PRODH2 (Hydroxyproline dehydrogenase) in Homo sapiens [Q9UF12]

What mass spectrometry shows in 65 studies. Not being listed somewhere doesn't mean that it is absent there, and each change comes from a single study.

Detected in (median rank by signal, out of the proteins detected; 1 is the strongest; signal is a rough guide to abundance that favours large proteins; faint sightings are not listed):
- kidney cortex: rank 400 of 4600 (2 studies, 310 to 500)
- kidney tubulointerstitium: rank 520 of 6800 (1 study)
- kidney: rank 500 of 3100 (8 studies, middle half 320 to 720)
- kidney tubules: rank 850 of 5000 (1 study)
- hepatocytes: rank 770 of 3500 (7 studies, 560 to 900)
- tubulointerstitium: rank 480 of 1300 (1 study)
- liver microtissues: rank 550 of 1300 (1 study)
- liver spheroids: rank 950 of 3700 (2 studies, 770 to 1100)
- hepatocyte spheroids: rank 950 of 3200 (3 studies, 860 to 1000)
- primary hepatocytes: rank 1200 of 4900 (3 studies, 1000 to 1600)
- liver: rank 1300 of 4800 (18 studies, middle half 1100 to 1700)
- HepAD38 cells: rank 1800 of 4400 (1 study)
- HepG2 cells: rank 3000 of 7800 (11 studies, middle half 2500 to 4700)
- C3A cells: rank 2300 of 3400 (1 study)
- metastatic pancreatic ductal adenocarcinoma tumor: rank 4900 of 7000 (1 study)

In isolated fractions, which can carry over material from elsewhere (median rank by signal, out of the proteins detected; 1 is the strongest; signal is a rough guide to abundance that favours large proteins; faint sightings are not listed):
- kidney tubulointerstitium, extracellular matrix-enriched fraction: rank 100 of 1500 (1 study)
- glomerulus, extracellular matrix-enriched fraction: rank 210 of 1100 (1 study)
- kidney tubulointerstitium, cellular fraction: rank 300 of 2000 (1 study)
- liver, low-speed pellet: rank 460 of 3600 (1 study)
- glomerulus, cellular fraction: rank 460 of 2300 (1 study)
- liver, microsomes: rank 680 of 3800 (1 study)

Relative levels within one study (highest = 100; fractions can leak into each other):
- hepatocytes 100, Kupffer cells 7
- PLC/PRF/5 cells 100, HepG2 cells 71, HuH-1 cells 46

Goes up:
- osteogenic induction for 14 days vs growth medium (day 0), mock control cells, in human ASC/TERT1 adipose-derived mesenchymal stem cells carrying an empty vector: 2.4-fold (n=3)
- induced hepatocytes vs iPSCs, both control, in induced hepatocytes differentiated from human iPSCs in culture vs human induced pluripotent stem cells: quantified only in iHep control (n=5)
- day 7 of differentiation vs day 0 iPSCs, in human Ff-I01 iPSCs differentiated into hepatocyte-like cells in 2D culture: 2.1-fold (n=3)
- day 9 of differentiation vs day 0 iPSCs, in human Ff-I01 iPSCs differentiated into hepatocyte-like cells in 2D culture: 4.5-fold (n=3)
- day 11 of differentiation vs day 0 iPSCs, in human Ff-I01 iPSCs differentiated into hepatocyte-like cells in 2D culture: 10-fold (n=3)
- day 13 of differentiation vs day 0 iPSCs, in human Ff-I01 iPSCs differentiated into hepatocyte-like cells in 2D culture: 12-fold (n=3); this study has 2 more such comparisons
- hepatocellular carcinoma vs intrahepatic cholangiocarcinoma on normal liver, in fresh-frozen tumour tissue from patients with liver or bile duct cancers: 9.9-fold (n=6)

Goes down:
- chromophobe renal cell carcinoma tumour vs adjacent healthy kidney tissue, in adjacent non-tumour kidney tissue from patients with chromophobe renal cell carcinoma: quantified only in healthy kidney (n=10)
- diabetic kidney disease vs non-diseased kidney, in formalin-fixed paraffin-embedded kidney explant tissue from humans: 1.7-fold (n=5)
- hepatocellular carcinoma tumor vs adjacent non-tumor tissue, in liver tissue from patients with hepatocellular carcinoma: 5.2-fold (n=124)
- hepatocellular carcinoma tumor vs matched adjacent non-tumor tissue, in liver tissue of hepatocellular carcinoma patients: 5.1-fold (n=8)
- lymphocyte-rich hepatocellular carcinoma vs adjacent normal tissue, in formalin-fixed paraffin-embedded liver tissue from patients with hepatocellular carcinoma: 2.7-fold (n=13)
- severe alcohol-related hepatitis vs healthy liver, in RIPA-soluble protein fraction of human liver tissue: 2.2-fold (n=11)

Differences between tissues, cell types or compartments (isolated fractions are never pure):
- hepatic stellate cells vs hepatocytes, in Homo sapiens: quantified only in Hepatocytes (n=3)
- HepG2 cells vs PH5CH hepatocytes, in Homo sapiens: quantified only in HepG2 (n=3)